NAD(+) diphosphatase (BT_1544), Bacteroides thetaiotaomicron [Q8A7I0]

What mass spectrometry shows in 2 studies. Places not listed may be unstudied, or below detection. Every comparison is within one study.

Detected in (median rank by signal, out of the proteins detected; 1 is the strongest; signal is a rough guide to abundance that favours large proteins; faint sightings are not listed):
- cultured cells  no. 1300 of 2000 (1 study)
- cultured cells (Bacteroides thetaiotaomicron with Agathobacter rectalis)  no. 1300 of 2000 (1 study)

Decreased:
- rokA (glucokinase) deletion vs wild type, in whole cells of Bacteroides thetaiotaomicron VPI-5482: 1.6-fold (n=5)